# Mus musculus Reg3g (Regenerating islet-derived protein 3-gamma) [O09049]

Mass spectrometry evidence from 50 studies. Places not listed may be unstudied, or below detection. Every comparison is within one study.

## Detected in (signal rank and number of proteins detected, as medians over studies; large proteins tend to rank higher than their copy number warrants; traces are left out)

  cecal contents (microbial community with Mus musculus); rank 27 of 1800 (1 study)
  feces (microbial community with Mus musculus); rank 48 of 530 (2 studies, 44 to 51)
  urine; rank 130 of 1300 (2 studies, 80 to 180)
  saliva; rank 260 of 2700 (1 study)
  bronchoalveolar lavage fluid; rank 180 of 1100 (3 studies, 150 to 360)
  intestinal epithelial cells; rank 760 of 7300 (1 study)
  blood serum; rank 360 of 950 (2 studies, 330 to 380)
  small intestine; rank 1100 of 6900 (1 study)
  pancreas; rank 1100 of 7000 (3 studies, 1100 to 2900)
  jejunum; rank 1300 of 7600 (2 studies, 470 to 2000)
  blood plasma; rank 410 of 800 (4 studies, 290 to 560)
  cecum; rank 980 of 4200 (1 study)
  feces; rank 530 of 990 (1 study)
  small intestine epithelium; rank 1200 of 4200 (2 studies, 530 to 1900)
  colon; rank 1600 of 7500 (3 studies, 770 to 2100)
  kidney (Mus musculus with Mouse kidney parvovirus); rank 1100 of 2100 (1 study)
  ileum; rank 1500 of 3600 (2 studies, 640 to 2300)
  intestine; rank 2400 of 8000 (1 study)
  colon epithelial cells; rank 2800 of 7700 (1 study)
  alveolar type 2 cells; rank 2100 of 3700 (1 study)
  kidney; rank 3100 of 6800 (5 studies, 880 to 4600)
  intestinal organoids; rank 2700 of 4400 (2 studies, 1700 to 3600)
  Paneth cells; rank 2800 of 4600 (1 study)
  kidney tubules; rank 3600 of 6600 (1 study)
  thymus; rank 4900 of 7900 (2 studies, 4200 to 5500)

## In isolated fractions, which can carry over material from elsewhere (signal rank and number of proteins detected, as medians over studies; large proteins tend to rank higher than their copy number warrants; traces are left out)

  feces, extracellular proteins (Mus musculus with microbial community); rank 12 of 370 (1 study)
  blood serum, VLDL; rank 210 of 960 (1 study)
  intestinal organoids, mitochondria; rank 580 of 2700 (1 study)

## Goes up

  epithelial Dhps deletion vs floxed control, both infected with Citrobacter rodentium, in isolated colonic epithelial cells of mice: 4.8-fold (n=3)
  wild-type Citrobacter rodentium infection vs uninfected, in intestinal epithelial cells isolated from the colon of mice: 17-fold (n=2)
  differentiated enterocyte-like state (Wnt inhibition with IWP-2) vs crypt-like state (Wnt stimulation with CHIR99021), in mini-gut organoids grown from mouse Lgr5+ intestinal stem cells in Matrigel: quantified only in differentiated (n=3)
  differentiated enterocyte-like state (Wnt inhibition with IWP-2) vs crypt-like state (Wnt stimulation with CHIR99021), in culture medium of mini-gut organoids grown from mouse Lgr5+ intestinal stem cells: quantified only in differentiated (n=2)
  differentiated (Wnt inhibition, IWP-2) vs crypt-like (Wnt stimulation, CHIR99021), in mini-gut organoids grown in Matrigel from mouse Lgr5+ intestinal stem cells: quantified only in Differentiated (n=3)
  4-OHT-induced Cdk8 deletion (Cdk8/19 knockout) vs ethanol vehicle, in small intestinal organoids from VillinCreER T2 Cdk8 flox/flox Cdk19 knockout mice: 2.1-fold (n=3)
  AEP knockout vs wild type, in kidney lysosomal fractions of mice: quantified only in AEP knockout (n=3)
  sepsis-associated acute kidney injury vs sepsis without kidney injury, both 24 h after LPS, in kidney of adult male C57BL/6 mice: 1.9-fold (n=6)
  cerulein-induced acute pancreatitis vs sham, in pancreas of mice: 4.8-fold (n=6)
  proximal tubule megalin deletion vs Cre-negative control, before cardiac arrest and CPR, in 24 h urine collections from adult LRP2(fl/fl);apoE-Cre mice: 36-fold (n=2)

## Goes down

  5 days after Trypanosoma brucei brucei infection vs before infection, in control Black mice, in blood plasma of C57BL/6 (Black) mice: 9.5-fold (n=4)
  5 days after Trypanosoma brucei brucei infection vs before infection, in haptoglobin-knockout mice, in blood plasma of haptoglobin-knockout mice: 6.8-fold (n=4)
  12 days after Trypanosoma brucei brucei infection vs before infection, in control Black mice, in blood plasma of C57BL/6 (Black) mice: 4-fold (n=3)
  12 days after Trypanosoma brucei brucei infection vs before infection, in haptoglobin-knockout mice, in blood plasma of haptoglobin-knockout mice: 3-fold (n=3)

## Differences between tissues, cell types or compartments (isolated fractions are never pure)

  cTECs vs mTECs, in Mus musculus: 3.7-fold lower (n=3)
  epithelial cell-enriched fraction vs whole jejunum tissue, in Mus musculus: 1.7-fold higher (n=9)